Mus musculus Gstm2 Glutathione S-transferase Mu 2 (entries 1 to 174 of 348)

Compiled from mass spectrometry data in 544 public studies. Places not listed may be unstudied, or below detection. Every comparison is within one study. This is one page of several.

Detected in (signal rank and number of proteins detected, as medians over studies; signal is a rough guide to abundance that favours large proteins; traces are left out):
  testis	#12 of 4800 (10 studies, middle half 10 to 24)
  trachea	#11 of 1300 (1 study)
  orthotopic ovarian tumor	#14 of 930 (1 study)
  ovary	#41 of 6900 (2 studies, 34 to 48)
  kidney glomerulus	#91 of 8800 (1 study)
  sperm	#66 of 4200 (3 studies, 47 to 88)
  stomach	#93 of 7700 (3 studies, 51 to 210)
  prostate	#60 of 3100 (2 studies, 53 to 66)
  alveolar type 2 cells	#73 of 3700 (1 study)
  spermatogonia	#100 of 7300 (1 study)
  rectus femoris muscle	#71 of 2700 (1 study)
  mesangial cells	#83 of 3500 (1 study)
  intestine	#140 of 7600 (3 studies, 94 to 430)
  lung	#120 of 5000 (22 studies, middle half 74 to 260)
  liver sinusoidal endothelial cells	#140 of 6500 (1 study)
  pericytes	#140 of 5000 (1 study)
  left atrium	#150 of 5300 (2 studies, 140 to 160)
  right atrium	#170 of 5500 (2 studies, 140 to 190)
  quadriceps muscle	#120 of 3100 (3 studies, 120 to 180)
  gonadal white adipose tissue	#75 of 1000 (1 study)
  pancreas	#100 of 1800 (6 studies, 43 to 190)
  subcutaneous white adipose tissue	#180 of 5900 (2 studies, 59 to 310)
  skin fibroblasts	#180 of 5400 (1 study)
  aortic arch	#110 of 1900 (2 studies, 70 to 150)
  glomerular endothelial cells	#160 of 4000 (1 study)
  bronchoalveolar lavage fluid	#110 of 1900 (2 studies, 60 to 160)
  lens fiber cells	#120 of 2300 (1 study)
  circle of Willis	#160 of 4000 (1 study)
  submandibular gland	#160 of 3900 (1 study)
  colon (Mus musculus with Citrobacter rodentium)	#180 of 4700 (1 study)
  gonadal adipose tissue	#230 of 6400 (1 study)
  epididymal white adipose tissue	#200 of 4600 (4 studies, 49 to 350)
  intestinal epithelial cells	#270 of 7300 (1 study)
  liver endothelial cells	#200 of 4100 (1 study)
  large intestine	#270 of 7300 (1 study)
  seminal vesicle	#79 of 560 (1 study)
  aorta	#180 of 2800 (6 studies, 65 to 270)
  glomerulus	#250 of 5100 (4 studies, 87 to 750)
  sublingual gland	#220 of 3900 (1 study)
  kidney tubules	#280 of 6100 (2 studies, 240 to 320)
  right ventricle	#250 of 4800 (4 studies, 130 to 290)
  left ventricle	#250 of 4600 (7 studies, 120 to 750)
  thoracic aorta	#250 of 4400 (2 studies, 93 to 410)
  extensor digitorum longus muscle	#240 of 3400 (2 studies, 230 to 250)
  visceral adipose tissue	#330 of 6300 (2 studies, 290 to 370)
  round spermatids	#340 of 6100 (2 studies, 130 to 560)
  glomeruli	#450 of 9700 (1 study)
  lung fibroblasts	#390 of 7100 (1 study)
  diaphragm	#360 of 6100 (1 study)
  distal colon	#370 of 6000 (1 study)
  lacrimal gland	#190 of 1500 (1 study)
  small mesenteric artery	#160 of 1100 (1 study)
  spermatocytes	#430 of 7000 (1 study)
  muscle	#300 of 3500 (3 studies, 130 to 460)
  skeletal muscle	#280 of 2800 (17 studies, middle half 210 to 410)
  heart	#310 of 3400 (36 studies, middle half 190 to 400)
  peripheral nerve	#290 of 2900 (1 study)
  heart left ventricle	#280 of 2500 (8 studies, middle half 210 to 790)
  Y1 cells	#330 of 3400 (1 study)
  lung tumor	#430 of 5500 (1 study)
  kidney	#410 of 4600 (29 studies, middle half 260 to 740)
  BV-2 cells	#310 of 2500 (3 studies, 190 to 820)
  heart infarct border zone	#340 of 2900 (1 study)
  superior mesenteric artery	#320 of 2400 (1 study)
  subcutaneous adipose tissue	#510 of 6200 (2 studies, 370 to 660)
  pancreatic epithelial cells	#500 of 5400 (1 study)
  soleus muscle	#410 of 3500 (8 studies, middle half 300 to 520)
  proximal colon	#540 of 5900 (1 study)
  pancreatic islets	#530 of 5700 (6 studies, 450 to 2100)
  bEnd.3 cells	#520 of 5300 (2 studies, 450 to 580)
  liver	#470 of 4300 (90 studies, middle half 340 to 680)
  gastrocnemius muscle	#350 of 2300 (6 studies, 100 to 1000)
  small intestine	#520 of 5200 (3 studies, 48 to 1600)
  adipose tissue	#590 of 6500 (1 study)
  gastric epithelial cells	#490 of 4400 (1 study)
  triceps brachii muscle	#330 of 2000 (1 study)
  muscle-tendon junction	#440 of 3400 (1 study)
  cortical GFP-negative cells	#510 of 4700 (1 study)
  skin	#380 of 2600 (4 studies, 190 to 640)
  cecum	#500 of 4200 (1 study)
  cochlea	#290 of 1300 (1 study)
  reprogrammed hepatocytes	#500 of 3800 (1 study)
  hepatocytes	#480 of 3600 (6 studies, 36 to 1900)
  pancreatic cancer organoids	#620 of 5100 (1 study)
  calvarial osteoblasts	#600 of 4800 (1 study)
  middle cerebral artery	#290 of 1100 (1 study)
  hypothalamus	#700 of 6300 (3 studies, 190 to 3500)
  Paneth cells (Mus musculus with Salmonella enterica)	#600 of 4600 (1 study)
  kidney (Mus musculus with Mouse kidney parvovirus)	#410 of 2100 (1 study)
  Paneth cells	#620 of 4600 (1 study)
  tibialis anterior muscle	#400 of 1900 (4 studies, 140 to 580)
  spleen	#770 of 7000 (10 studies, middle half 560 to 1200)
  colon	#530 of 3300 (12 studies, middle half 340 to 640)
  small cell lung cancer cells	#730 of 5700 (1 study)
  saliva	#510 of 2700 (1 study)
  intestinal crypts	#660 of 4100 (1 study)
  sciatic nerve	#640 of 3900 (4 studies, 480 to 1000)
  jejunum	#700 of 4500 (4 studies, 440 to 1500)
  cultured microglia	#880 of 7000 (1 study)
  cardiomyocytes	#440 of 1600 (4 studies, 320 to 560)
  B16 cells	#840 of 5600 (1 study)
  back skin	#680 of 3600 (1 study)
  brown adipose tissue	#710 of 3800 (10 studies, middle half 440 to 810)
  tendon	#640 of 3000 (2 studies, 440 to 830)
  Pfa1 embryonic fibroblasts	#510 of 1900 (1 study)
  cancer-associated fibroblasts	#880 of 5500 (1 study)
  flexor digitorum brevis muscle	#490 of 1700 (1 study)
  thymus	#1100 of 7900 (2 studies, 620 to 1600)
  gonadal white adipocytes	#1100 of 7600 (1 study)
  microglia	#1000 of 6500 (4 studies, 310 to 4000)
  cerebrospinal fluid	#550 of 1900 (4 studies, 520 to 970)
  colonic mucus	#500 of 1500 (1 study)
  EpH4 cells	#540 of 1800 (1 study)
  LLC cells	#950 of 5500 (1 study)
  forepaw	#770 of 3500 (1 study)
  lymph node fibroblastic reticular cells	#690 of 2800 (1 study)
  granulosa cells	#780 of 3200 (1 study)
  urine	#620 of 2000 (1 study)
  TtT/GF cells	#620 of 2000 (1 study)
  ileum	#890 of 3800 (2 studies, 540 to 1200)
  lung endothelial cells	#440 of 900 (1 study)
  mammary xenograft tumor (Homo sapiens with Mus musculus)	#1300 of 8100 (1 study)
  primary hepatocytes	#1100 of 4900 (2 studies, 920 to 1200)
  C2C12 myotubes	#930 of 3800 (3 studies, 520 to 1400)
  Pfa1 cells	#1000 of 4100 (1 study)
  embryonic fibroblasts	#1300 of 6400 (19 studies, middle half 660 to 2500)
  colon epithelial cells	#1200 of 5800 (4 studies, 660 to 2000)
  blood plasma	#610 of 1400 (3 studies, 460 to 1000)
  cerebral microvessels	#800 of 2300 (1 study)
  3T3-L1 adipocytes	#920 of 3000 (1 study)
  oocytes	#1000 of 3600 (3 studies, 110 to 2300)
  mini-oocytes	#1300 of 6000 (1 study)
  pulmonary artery smooth muscle cells	#820 of 2200 (1 study)
  Hoxb8-derived macrophages	#1300 of 5100 (2 studies, 360 to 2100)
  neuroblastoma tumor	#1600 of 8200 (2 studies, 430 to 2900)
  primary myoblasts	#1400 of 6000 (1 study)
  striatum	#1600 of 7800 (3 studies, 380 to 5600)
  type II pneumocytes	#750 of 1600 (1 study)
  brain endothelial cells	#1300 of 4900 (4 studies, 800 to 1700)
  fibroblasts	#1500 of 6400 (2 studies, 790 to 2200)
  cornea (Mus musculus with Homo sapiens)	#540 of 830 (1 study)
  forebrain	#1700 of 7600 (1 study)
  bone marrow	#1700 of 7600 (2 studies, 820 to 2600)
  cortical thymic epithelial cells	#1100 of 2900 (1 study)
  lung neutrophils	#1200 of 3800 (1 study)
  NIH-3T3 cells	#1500 of 5300 (6 studies, 880 to 2300)
  muscle stem cells	#1600 of 5900 (2 studies, 400 to 2700)
  Hepa 1-6 cells	#1600 of 6100 (2 studies, 1400 to 1800)
  nucleus pulposus	#1300 of 4300 (1 study)
  E0771 cells	#1600 of 6000 (1 study)
  neural progenitor cells	#1400 of 4600 (2 studies)
  cardiac endothelial cells	#1000 of 2100 (1 study)
  cortical astrocytes	#1800 of 6500 (1 study)
  synovial fluid	#970 of 2000 (1 study)
  colon enterocytes	#890 of 1500 (1 study)
  mIMCD3 cells	#1800 of 5400 (1 study)
  intestinal organoids	#1600 of 4600 (3 studies, 1200 to 1700)
  colon absorptive progenitor cells	#990 of 1600 (1 study)
  B16-F10 cells	#2100 of 7400 (1 study)
  lens	#1400 of 3100 (2 studies, 1300 to 1400)
  hepatoma cells	#2300 of 8600 (1 study)
  skeletal muscle fibers	#1000 of 1700 (2 studies, 830 to 1200)
  C2C12 cells	#2000 of 6100 (2 studies, 250 to 3700)
  pluripotent stem cells	#2200 of 7000 (1 study)
  renal proximal tubule cells	#1200 of 2000 (1 study)
  embryonic stem cells	#2000 of 5500 (16 studies, middle half 1100 to 3700)
  colon crypt stem cells	#1100 of 1600 (1 study)
  MEF cells	#1900 of 5100 (1 study)
  LM3 cells	#2100 of 5800 (1 study)
  NSC-34 cells	#2300 of 6300 (1 study)
  olfactory bulb	#2000 of 4800 (2 studies, 1500 to 2500)
  podocytes	#2200 of 5500 (2 studies, 170 to 4200)
  CLU177 cells	#1900 of 4100 (1 study)
  cortical cultures	#2000 of 4200 (1 study)